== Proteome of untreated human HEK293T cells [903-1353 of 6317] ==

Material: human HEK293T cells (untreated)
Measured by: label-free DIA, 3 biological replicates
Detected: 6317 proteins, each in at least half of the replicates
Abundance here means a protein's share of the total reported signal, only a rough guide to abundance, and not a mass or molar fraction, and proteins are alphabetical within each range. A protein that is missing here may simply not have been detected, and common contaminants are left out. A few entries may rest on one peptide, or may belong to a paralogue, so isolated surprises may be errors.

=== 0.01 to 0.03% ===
Actin-related protein 2/3 complex subunit 1A (A0A1W2PNV4)
ATP-binding cassette sub-family D member 3 (ABCD3)
ATP-binding cassette sub-family F member 1 (ABCF1)
Acetyl-CoA carboxylase 1 (ACACA)
Acetyl-CoA acetyltransferase, cytosolic (ACAT2)
Apoptotic chromatin condensation inducer in the nucleus (ACIN1)
Cytoplasmic aconitate hydratase (ACO1)
Actin-related protein 3 (ACTR3)
Double-stranded RNA-specific adenosine deaminase (ADAR)
Alpha-adducin (ADD1)
Alcohol dehydrogenase class-3 (ADH5)
Adenylosuccinate lyase (ADSL)
Mitochondrial inner membrane m-AAA protease component AFG3L2 (AFG3L2)
Acylglycerol kinase, mitochondrial (AGK)
Adenylate kinase 4, mitochondrial (AK4)
Aldo-keto reductase family 1 member A1 (AKR1A1)
Aldehyde dehydrogenase X, mitochondrial (ALDH1B1)
Annexin A11 (ANXA11)
Annexin A3 (ANXA3)
Annexin A7 (ANXA7)
AP-1 complex subunit beta-1 (AP1B1)
AP-2 complex subunit sigma (AP2S1)
AP-3 complex subunit mu-1 (AP3M1)
Adipocyte plasma membrane-associated protein (APMAP)
ADP-ribosylation factor 1 (ARF1)
Rho GTPase-activating protein 1 (ARHGAP1)
Rho guanine nucleotide exchange factor 2 (ARHGEF2)
Actin-related protein 2/3 complex subunit 3 (ARPC3)
Beta-arrestin-1 (ARRB1)
Argininosuccinate synthase (ASS1)
Serine-protein kinase ATM (ATM)
Sodium/potassium-transporting ATPase subunit alpha-3 (ATP1A3)
Sodium/potassium-transporting ATPase subunit beta-3 (ATP1B3)
ATP synthase F(1) complex subunit gamma, mitochondrial (ATP5F1C)
ATP synthase peripheral stalk subunit b, mitochondrial (ATP5PB)
V-type proton ATPase 116 kDa subunit a 1 (ATP6V0A1)
V-type proton ATPase subunit E 1 (ATP6V1E1)
V-type proton ATPase subunit H (ATP6V1H)
Ataxin-2-like protein (ATXN2L)
Large proline-rich protein BAG6 (BAG6)
Bromodomain adjacent to zinc finger domain protein 1A (BAZ1A)
Tyrosine-protein kinase BAZ1B (BAZ1B)
Pre-mRNA-splicing factor SPF27 (BCAS2)
B-cell CLL/lymphoma 7 protein family member B (BCL7B)
Biliverdin reductase A (BLVRA)
BolA-like protein 2 (BOLA2)
Ribosome biogenesis protein BOP1 (BOP1)
Basigin (BSG)
eIF5-mimic protein 2 (BZW1)
Histone-arginine methyltransferase CARM1 (CARM1)
Catalase (CAT)
Coiled-coil domain-containing protein 124 (CCDC124)
Coiled-coil domain-containing protein 71 (CCDC71)
CD2-associated protein (CD2AP)
Hsp90 co-chaperone Cdc37 (CDC37)
Cyclin-dependent kinase 2 (CDK2)
Choline/ethanolaminephosphotransferase 1 (CEPT1)
Ceramide synthase 2 (CERS2)
Protein cholesin (CHLSN)
Cysteine and histidine-rich domain-containing protein 1 (CHORDC1)
Anamorsin (CIAPIN1)
Cyclin-dependent kinases regulatory subunit 2 (CKS2)
CCR4-NOT transcription complex subunit 1 (CNOT1)
Procollagen galactosyltransferase 1 (COLGALT1)
Coatomer subunit epsilon (COPE)
COP9 signalosome complex subunit 8 (COPS8)
Coronin-1B (CORO1B)
Coronin-1C (CORO1C)
Cytochrome c oxidase subunit 4 isoform 1, mitochondrial (COX4I1)
Cytochrome c oxidase subunit 5A, mitochondrial (COX5A)
Cytochrome c oxidase subunit 7A2, mitochondrial (COX7A2)
Copine-1 (CPNE1)
Cleavage and polyadenylation specificity factor subunit 6 (CPSF6)
Probable serine carboxypeptidase CPVL (CPVL)
Quinone oxidoreductase (CRYZ)
Quinone oxidoreductase-like protein 1 (CRYZL1)
Cleavage stimulation factor subunit 1 (CSTF1)
Cleavage stimulation factor subunit 2 (CSTF2)
Cleavage stimulation factor subunit 2 tau variant (CSTF2T)
Cleavage stimulation factor subunit 3 (CSTF3)
Catenin beta-1 (CTNNB1)
Beta-catenin-like protein 1 (CTNNBL1)
Catenin delta-1 (CTNND1)
Src substrate cortactin (CTTN)
Cytochrome b5 type B (CYB5B)
NADH-cytochrome b5 reductase 3 (CYB5R3)
Cytochrome c (CYCS)
Cytoplasmic FMR1-interacting protein 1 (CYFIP1)
L-xylulose reductase (DCXR)
DNA damage-binding protein 1 (DDB1)
Probable ATP-dependent RNA helicase DDX20 (DDX20)
Probable ATP-dependent RNA helicase DDX23 (DDX23)
Delta(24)-sterol reductase (DHCR24)
Dehydrogenase/reductase SDR family member 4 (DHRS4)
Pre-mRNA-splicing factor ATP-dependent RNA helicase DHX16 (DHX16)
Exosome complex exonuclease RRP44 (DIS3)
H/ACA ribonucleoprotein complex subunit DKC1 (DKC1)
Dihydrolipoyllysine-residue acetyltransferase component of pyruvate dehydrogenase complex, mitochondrial (DLAT)
Disks large-associated protein 5 (DLGAP5)
Dihydrolipoyllysine-residue succinyltransferase component of 2-oxoglutarate dehydrogenase complex, mitochondrial (DLST)
DnaJ homolog subfamily A member 1 (DNAJA1)
DnaJ homolog subfamily B member 1 (DNAJB1)
DnaJ homolog subfamily C member 4 (DNAJC4)
5-hydroxymethyl-dUMP N-hydrolase (DNPH1)
Deoxynucleotidyltransferase terminal-interacting protein 2 (DNTTIP2)
Protein DPCD (DPCD)
Dihydropyrimidinase-related protein 3 (DPYSL3)
Desmoplakin (DSP)
Deoxyuridine 5'-triphosphate nucleotidohydrolase, mitochondrial (DUT)
Dynein light chain 1, cytoplasmic (DYNLL1)
Delta(3,5)-Delta(2,4)-dienoyl-CoA isomerase, mitochondrial (ECH1)
Proteasome adapter and scaffold protein ECM29 (ECPAS)
Enhancer of mRNA-decapping protein 4 (EDC4)
Elongation factor 1-alpha 2 (EEF1A2)
EF-hand calcium-binding domain-containing protein 5 (EFCAB5)
Eukaryotic translation initiation factor 3 subunit D (EIF3D)
Eukaryotic translation initiation factor 4B (EIF4B)
Eukaryotic translation initiation factor 5 (EIF5)
ER membrane protein complex subunit 1 (EMC1)
Emerin (EMD)
Ribosomal RNA small subunit methyltransferase NEP1 (EMG1)
EGF domain-specific O-linked N-acetylglucosamine transferase (EOGT)
Endoplasmic reticulum-Golgi intermediate compartment protein 1 (ERGIC1)
Erlin-2 (ERLIN2)
Extended synaptotagmin-1 (ESYT1)
Exocyst complex component 7 (EXOC7)
Exosome complex component RRP4 (EXOSC2)
Exosome complex component MTR3 (EXOSC6)
Fatty acid-binding protein 5 (FABP5)
Acyl-CoA (8-3)-desaturase (FADS1)
Constitutive coactivator of PPAR-gamma-like protein 1 (FAM120A)
Protein FAM162A (FAM162A)
Myelin-associated neurite-outgrowth inhibitor (FAM168B)
Protein FAM200A (FAM200A)
Farnesyl pyrophosphate synthase (FDPS)
NADPH:adrenodoxin oxidoreductase, mitochondrial (FDXR)
Fumarate hydratase, mitochondrial (FH)
Peptidyl-prolyl cis-trans isomerase FKBP3 (FKBP3)
Peptidyl-prolyl cis-trans isomerase FKBP9 (FKBP9)
pre-rRNA 2'-O-ribose RNA methyltransferase FTSJ3 (FTSJ3)
GTPase-activating protein and VPS9 domain-containing protein 1 (GAPVD1)
Glutaryl-CoA dehydrogenase, mitochondrial (GCDH)
Glutamate--cysteine ligase regulatory subunit (GCLM)
Gem-associated protein 2 (GEMIN2)
ATPase GET3 (GET3)
Glutamine--fructose-6-phosphate aminotransferase [isomerizing] 1 (GFPT1)
DNA replication complex GINS protein PSF3 (GINS3)
Guanine nucleotide-binding protein G(i) subunit alpha-2 (GNAI2)
Nucleolar GTP-binding protein 2 (GNL2)
Aspartate aminotransferase, mitochondrial (GOT2)
COP9 signalosome complex subunit 1 (GPS1)
G-rich sequence factor 1 (GRSF1)
Eukaryotic peptide chain release factor GTP-binding subunit ERF3A (GSPT1)
Eukaryotic peptide chain release factor GTP-binding subunit ERF3B (GSPT2)
Glutathione synthetase (GSS)
General transcription factor II-I (GTF2I)
General transcription factor 3C polypeptide 1 (GTF3C1)
GTP-binding protein 4 (GTPBP4)
ADP-ribosylation factor 1 (H0YGG7)
2-hydroxyacyl-CoA lyase 1 (HACL1)
Trifunctional enzyme subunit beta, mitochondrial (HADHB)
Host cell factor 1 (HCFC1)
HEAT repeat-containing protein 1 (HEATR1)
E3 ubiquitin-protein ligase HECTD1 (HECTD1)
Beta-hexosaminidase subunit alpha (HEXA)
Protein HGH1 homolog (HGH1)
Adenosine 5'-monophosphoramidase HINT1 (HINT1)
HLA class I histocompatibility antigen, C alpha chain (HLA-C)
Heterogeneous nuclear ribonucleoprotein C-like 3 (HNRNPCL3/HNRNPCL4)
Heterogeneous nuclear ribonucleoprotein U-like protein 2 (HNRNPUL2)
Heat shock protein beta-8 (HSPB8)
E3 ubiquitin-protein ligase HUWE1 (HUWE1)
Immunoglobulin-binding protein 1 (IGBP1)
Protein Red (IK)
Integrin-linked kinase-associated serine/threonine phosphatase 2C (ILKAP)
MICOS complex subunit MIC60 (IMMT)
Inositol monophosphatase 1 (IMPA1)
Importin-8 (IPO8)
Integrin beta-1 (ITGB1)
Kinesin-like protein KIF2A (KIF2A)
LIM and SH3 domain protein 1 (LASP1)
Delta(14)-sterol reductase LBR (LBR)
Mitochondrial proton/calcium exchanger protein (LETM1)
DNA ligase 1 (LIG1)
LIM domain and actin-binding protein 1 (LIMA1)
Protein ERGIC-53 (LMAN1)
Lamin-B2 (LMNB2)
Lon protease homolog, mitochondrial (LONP1)
Protein LSM12 (LSM12)
Leukotriene A-4 hydrolase (LTA4H)
Microtubule-actin cross-linking factor 1, isoforms 1/2/3/5 (MACF1)
ADP-ribose glycohydrolase MACROD1 (MACROD1)
Protein mago nashi homolog 2 (MAGOHB)
Mesencephalic astrocyte-derived neurotrophic factor (MANF)
Microtubule-associated protein (MAP4)
Mitogen-activated protein kinase kinase kinase kinase 4 (MAP4K4)
Mitogen-activated protein kinase 1 (MAPK1)
MIF4G domain-containing protein (MIF4GD)
Malectin (MLEC)
Corrinoid adenosyltransferase MMAB (MMAB)
Mannosyl-oligosaccharide glucosidase (MOGS)
3-mercaptopyruvate sulfurtransferase (MPST)
Double-strand break repair protein MRE11 (MRE11)
Large ribosomal subunit protein uL10m (MRPL10)
Large ribosomal subunit protein uL11m (MRPL11)
Large ribosomal subunit protein bL17m (MRPL17)
Large ribosomal subunit protein bL19m (MRPL19)
Large ribosomal subunit protein mL41 (MRPL41)
Large ribosomal subunit protein mL43 (MRPL43)
Small ribosomal subunit protein mS22 (MRPS22)
Small ribosomal subunit protein mS23 (MRPS23)
Small ribosomal subunit protein bS1m (MRPS28)
Small ribosomal subunit protein mS33 (MRPS33)
Small ribosomal subunit protein uS5m (MRPS5)
Small ribosomal subunit protein uS9m (MRPS9)
mRNA turnover protein 4 homolog (MRTO4)
DNA mismatch repair protein Msh2 (MSH2)
Protein LYRIC (MTDH)
Monofunctional C1-tetrahydrofolate synthase, mitochondrial (MTHFD1L)
Bifunctional methylenetetrahydrofolate dehydrogenase/cyclohydrolase, mitochondrial (MTHFD2)
5-formyltetrahydrofolate cyclo-ligase (MTHFS)
Poly(A) RNA polymerase, mitochondrial (MTPAP)
Unconventional myosin-Ib (MYO1B)
N-alpha-acetyltransferase 50 (NAA50)
Nascent polypeptide-associated complex subunit alpha, muscle-specific form (NACA)
NAD kinase 2, mitochondrial (NADK2)
NEDD8-activating enzyme E1 regulatory subunit (NAE1)
NEDD4 family-interacting protein 1 (NDFIP1)
NADH dehydrogenase [ubiquinone] 1 alpha subcomplex subunit 8 (NDUFA8)
NADH dehydrogenase [ubiquinone] 1 alpha subcomplex subunit 9, mitochondrial (NDUFA9)
NADH dehydrogenase [ubiquinone] 1 alpha subcomplex assembly factor 2 (NDUFAF2)
NADH dehydrogenase [ubiquinone] 1 beta subcomplex subunit 10 (NDUFB10)
NADH dehydrogenase [ubiquinone] 1 beta subcomplex subunit 9 (NDUFB9)
NADH-ubiquinone oxidoreductase 75 kDa subunit, mitochondrial (NDUFS1)
NADH dehydrogenase [ubiquinone] iron-sulfur protein 3, mitochondrial (NDUFS3)
NHL repeat-containing protein 2 (NHLRC2)
NIF3-like protein 1 (NIF3L1)
Protein NipSnap homolog 2 (NIPSNAP2)
NF-kappa-B inhibitor-interacting Ras-like protein 2 (NKIRAS2)
RNA-binding protein NOB1 (NOB1)
BOS complex subunit NOMO2 (NOMO2)
Nucleolar protein 56 (NOP56)
N-terminal Xaa-Pro-Lys N-methyltransferase 1 (NTMT1)
Cancer-related nucleoside-triphosphatase (NTPCR)
Acyl-coenzyme A diphosphatase NUDT19 (NUDT19)
Cleavage and polyadenylation specificity factor subunit 5 (NUDT21)
Nuclear pore complex protein Nup107 (NUP107)
Nuclear pore complex protein Nup93 (NUP93)
Nuclear pore complex protein Nup98-Nup96 (NUP98)
OCIA domain-containing protein 1 (OCIAD1)
Oxysterol-binding protein 1 (OSBP)
Polyadenylate-binding protein 2 (PABPN1)
Platelet-activating factor acetylhydrolase IB subunit beta (PAFAH1B1)
Protein PALS2 (PALS2)
Protein-L-isoaspartate O-methyltransferase (PCMT1)
PEST proteolytic signal-containing nuclear protein (PCNP)
Protein RRP5 homolog (PDCD11)
2',5'-phosphodiesterase 12 (PDE12)
Pyruvate dehydrogenase E1 component subunit alpha, somatic form, mitochondrial (PDHA1)
[Pyruvate dehydrogenase (acetyl-transferring)] kinase isozyme 3, mitochondrial (PDK3)
Pyridoxal-dependent decarboxylase domain-containing protein 1 (PDXDC1)
Proline-, glutamic acid- and leucine-rich protein 1 (PELP1)
Pescadillo homolog (PES1)
Phosphoribosylformylglycinamidine synthase (PFAS)
ATP-dependent 6-phosphofructokinase, platelet type (PFKP)
Phosphoacetylglucosamine mutase (PGM3)
PHD finger-like domain-containing protein 5A (PHF5A)
Phosphatidylinositol transfer protein beta isoform (PITPNB)
Serine/threonine-protein kinase N1 (PKN1)
1-phosphatidylinositol 4,5-bisphosphate phosphodiesterase gamma-1 (PLCG1)
Plectin (PLEC)
Mitochondrial-processing peptidase subunit alpha (PMPCA)
Pinin (PNN)
Polyribonucleotide nucleotidyltransferase 1, mitochondrial (PNPT1)
DNA polymerase alpha catalytic subunit (POLA1)
DNA polymerase alpha subunit B (POLA2)
Polymerase delta-interacting protein 2 (POLDIP2)
Polymerase delta-interacting protein 3 (POLDIP3)
DNA polymerase epsilon subunit 3 (POLE3)
DNA-directed RNA polymerases I and III subunit RPAC1 (POLR1C)
POTE ankyrin domain family member F (POTEF)
Peptidyl-prolyl cis-trans isomerase-like 1 (PPIL1)
Serine/threonine-protein phosphatase PP1-alpha catalytic subunit (PPP1CA)
Protein phosphatase 1 regulatory subunit 14B (PPP1R14B)
Serine/threonine-protein phosphatase 2A 56 kDa regulatory subunit delta isoform (PPP2R5D)
Serine/threonine-protein phosphatase 5 (PPP5C)
PRA1 family protein 2 (PRAF2)
cAMP-dependent protein kinase type II-alpha regulatory subunit (PRKAR2A)
Major prion protein (PRNP)
U4/U6 small nuclear ribonucleoprotein Prp31 (PRPF31)
Pre-mRNA-splicing factor 38A (PRPF38A)
U4/U6 small nuclear ribonucleoprotein Prp4 (PRPF4)
Pre-mRNA-processing factor 6 (PRPF6)
Phosphoribosyl pyrophosphate synthase-associated protein 2 (PRPSAP2)
Protein PRRC2A (PRRC2A)
Prosaposin (PSAP)
Phosphoserine aminotransferase (PSAT1)
Proteasome subunit alpha type-5 (PSMA5)
Proteasome subunit beta type-1 (PSMB1)
Proteasome subunit beta type-7 (PSMB7)
26S proteasome regulatory subunit 7 (PSMC2)
26S proteasome regulatory subunit 6B (PSMC4)
26S proteasome non-ATPase regulatory subunit 13 (PSMD13)
26S proteasome non-ATPase regulatory subunit 2 (PSMD2)
26S proteasome non-ATPase regulatory subunit 6 (PSMD6)
26S proteasome non-ATPase regulatory subunit 7 (PSMD7)
26S proteasome non-ATPase regulatory subunit 9 (PSMD9)
Paraspeckle component 1 (PSPC1)
Tyrosine-protein phosphatase non-receptor type 1 (PTPN1)
Pumilio homolog 3 (PUM3)
KH domain-containing RNA-binding protein QKI (QKI)
Queuine tRNA-ribosyltransferase catalytic subunit 1 (QTRT1)
Ras-related protein Rab-14 (RAB14)
Ras-related protein Rab-32 (RAB32)
Ras-related protein Rab-5A (RAB5A)
Ras-related protein Rab-5C (RAB5C)
Ras-related C3 botulinum toxin substrate 1 (RAC1)
Double-strand-break repair protein rad21 homolog (RAD21)
DNA repair protein RAD50 (RAD50)
mRNA export factor RAE1 (RAE1)
E3 SUMO-protein ligase RanBP2 (RANBP2)
Ribonucleoprotein PTB-binding 1 (RAVER1)
Retinoblastoma-binding protein 5 (RBBP5)
Pre-mRNA-splicing factor RBM22 (RBM22)
RNA-binding protein 25 (RBM25)
Regulator of chromosome condensation (RCC1)
Oligoribonuclease, mitochondrial (REXO2)
Replication factor C subunit 2 (RFC2)
RANBP2-like and GRIP domain-containing protein 8 (RGPD8)
Rho-related GTP-binding protein RhoC (RHOC)
Ribonuclease H2 subunit C (RNASEH2C)
Aminopeptidase B (RNPEP)
RNA-binding protein RO60 (RO60)
Large ribosomal subunit protein eL31 (RPL31)
Large ribosomal subunit protein eL42 (RPL36A)
Ribosomal protein uL30-like (RPL7L1)
Regulation of nuclear pre-mRNA domain-containing protein 1B (RPRD1B)
Small ribosomal subunit protein uS19 (RPS15)
Ribosomal RNA processing protein 1 homolog A (RRP1)
SUMO-activating enzyme subunit 1 (SAE1)
Scaffold attachment factor B2 (SAFB2)
Histone deacetylase complex subunit SAP18 (SAP18)
Small COPII coat GTPase SAR1A (SAR1A)
Spliceosome associated factor 3, U4/U6 recycling protein (SART3)
Secretory carrier-associated membrane protein 3 (SCAMP3)
Sex comb on midleg-like protein 2 (SCML2)
Secernin-1 (SCRN1)
Succinate dehydrogenase [ubiquinone] flavoprotein subunit, mitochondrial (SDHA)
Protein transport protein Sec16A (SEC16A)
Vesicle-trafficking protein SEC22b (SEC22B)
Protein transport protein Sec31A (SEC31A)
Serpin B6 (SERPINB6)
Endophilin-A2 (SH3GL1)
Serine hydroxymethyltransferase, cytosolic (SHMT1)
Tyrosine-protein phosphatase non-receptor type substrate 1 (SIRPA)
Solute carrier family 2, facilitated glucose transporter member 3 (SLC2A3)
Zinc transporter ZIP10 (SLC39A10)
SWI/SNF-related matrix-associated actin-dependent regulator of chromatin subfamily A member 5 (SMARCA5)
SWI/SNF complex subunit SMARCC1 (SMARCC1)
Structural maintenance of chromosomes protein 2 (SMC2)
Structural maintenance of chromosomes protein 4 (SMC4)
U5 small nuclear ribonucleoprotein 200 kDa helicase (SNRNP200)
U1 small nuclear ribonucleoprotein A (SNRPA)
U1 small nuclear ribonucleoprotein C (SNRPC)
Sorting nexin-1 (SNX1)
C-Jun-amino-terminal kinase-interacting protein 4 (SPAG9)
Signal peptidase complex subunit 2 (SPCS2)
Spectrin beta chain, non-erythrocytic 1 (SPTBN1)
Proto-oncogene tyrosine-protein kinase Src (SRC)
Signal recognition particle subunit SRP68 (SRP68)
Signal recognition particle subunit SRP72 (SRP72)
Signal recognition particle 9 kDa protein (SRP9)
Serrate RNA effector molecule homolog (SRRT)
Serine/arginine-rich splicing factor 6 (SRSF6)
Serine/arginine-rich splicing factor 7 (SRSF7)
Single-stranded DNA-binding protein, mitochondrial (SSBP1)
Microtubule nucleation factor SSNA1 (SSNA1)
Translocon-associated protein subunit gamma (SSR3)
Signal transducer and activator of transcription (STAT1)
Serine/threonine-protein kinase 24 (STK24)
Serine/threonine-protein kinase 26 (STK26)
Serine-threonine kinase receptor-associated protein (STRAP)
Dolichyl-diphosphooligosaccharide--protein glycosyltransferase subunit STT3A (STT3A)
Syntaxin-7 (STX7)
Activated RNA polymerase II transcriptional coactivator p15 (SUB1)
Sin3 histone deacetylase corepressor complex component SDS3 (SUDS3)
Synaptojanin-2-binding protein (SYNJ2BP)
Threonine--tRNA ligase, mitochondrial (TARS2)
Transducin beta-like protein 3 (TBL3)
Transcription elongation factor A protein 1 (TCEA1)
Transcription elongation regulator 1 (TCERG1)
Transcription factor A, mitochondrial (TFAM)
Alpha-globin transcription factor CP2 (TFCP2)
THO complex subunit 1 (THOC1)
Thimet oligopeptidase (THOP1)
Cytotoxic granule associated RNA binding protein TIA1 (TIA1)
Fructose-2,6-bisphosphatase TIGAR (TIGAR)
Mitochondrial import inner membrane translocase subunit Tim23 (TIMM23)
Mitochondrial import inner membrane translocase subunit TIM50 (TIMM50)
Thymidine kinase, cytosolic (TK1)
Talin-2 (TLN2)
Transmembrane emp24 domain-containing protein 9 (TMED9)
Dolichyl-diphosphooligosaccharide--protein glycosyltransferase subunit TMEM258 (TMEM258)
Transmembrane protein 43 (TMEM43)
Tropomodulin-3 (TMOD3)
Transportin-3 (TNPO3)
Mitochondrial import receptor subunit TOM22 homolog (TOMM22)
Mitochondrial import receptor subunit TOM34 (TOMM34)
Mitochondrial import receptor subunit TOM6 homolog (TOMM6)
Mitochondrial import receptor subunit TOM70 (TOMM70)
Torsin-1A-interacting protein 1 (TOR1AIP1)
Cellular tumor antigen p53 (TP53)
Tropomyosin alpha-1 chain (TPM1)
Translationally-controlled tumor protein (TPT1)
Trafficking protein particle complex subunit 3 (TRAPPC3)
E3 ubiquitin-protein ligase TRIM69 (TRIM69)
Pre-rRNA-processing protein TSR1 homolog (TSR1)
Tubulin--tyrosine ligase-like protein 12 (TTLL12)
Twinfilin-1 (TWF1)
Thioredoxin domain-containing protein 5 (TXNDC5)
Thymidylate synthase (TYMS)
UDP-N-acetylhexosamine pyrophosphorylase (UAP1)
Ubiquilin-1 (UBQLN1)
UBX domain-containing protein 1 (UBXN1)
Ubiquitin carboxyl-terminal hydrolase isozyme L5 (UCHL5)
E3 UFM1-protein ligase 1 (UFL1)
E3 ubiquitin-protein ligase UHRF1 (UHRF1)
Cytochrome b-c1 complex subunit 7 (UQCRB)
Cytochrome b-c1 complex subunit 1, mitochondrial (UQCRC1)
Cytochrome b-c1 complex subunit 8 (UQCRQ)
General vesicular transport factor p115 (USO1)
Ubiquitin carboxyl-terminal hydrolase 14 (USP14)
Ubiquitin carboxyl-terminal hydrolase 15 (USP15)
Ubiquitin carboxyl-terminal hydrolase 4 (USP4)
Ubiquitin carboxyl-terminal hydrolase 5 (USP5)
Vesicle-associated membrane protein-associated protein B/C (VAPB)
Valine--tRNA ligase (VARS1)
Vitamin K epoxide reductase complex subunit 1 (VKORC1)
WW domain-binding protein 11 (WBP11)
Exportin-4 (XPO4)
Exportin-5 (XPO5)
Exportin-T (XPOT)
Y-box-binding protein 1 (YBX1)
ATP-dependent zinc metalloprotease YME1L1 (YME1L1)
YTH domain-containing family protein 3 (YTHDF3)
Zinc finger CCCH domain-containing protein 11A (ZC3H11A)
Zinc finger CCCH domain-containing protein 15 (ZC3H15)
Zinc finger Y-chromosomal protein (ZFY/ZFX)
DBIRD complex subunit ZNF326 (ZNF326)
Zinc finger protein 346 (ZNF346)
Zinc finger protein 638 (ZNF638)